IPK2a Inositol polyphosphate multikinase alpha, Arabidopsis thaliana

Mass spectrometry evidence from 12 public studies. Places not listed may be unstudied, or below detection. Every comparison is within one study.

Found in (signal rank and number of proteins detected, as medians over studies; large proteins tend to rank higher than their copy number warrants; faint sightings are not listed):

  cell suspension culture: #1600 of 4800 (1 study)
  whole plant: #3000 of 8500 (2 studies, 1900 to 4000)
  seedling: #2700 of 6000 (4 studies, 2200 to 3000)
  shoot: #3400 of 5000 (2 studies, 2600 to 4300)
  root: #4100 of 6200 (2 studies, 3400 to 4700)

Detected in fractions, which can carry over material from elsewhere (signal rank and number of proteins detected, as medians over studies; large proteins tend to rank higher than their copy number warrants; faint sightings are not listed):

  cell suspension culture, soluble fraction: #1600 of 6000 (1 study)

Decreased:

  nitrogen starvation vs control with nitrogen, in atg8 nine-gene mutant — Arabidopsis thaliana plants — 1.6-fold (n=4)

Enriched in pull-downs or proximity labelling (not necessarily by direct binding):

  5PCP-InsP5 bead pull-down vs control beads — roots of 3-week-old Arabidopsis thaliana seedlings — quantified only in InsP7 analog beads (n=2)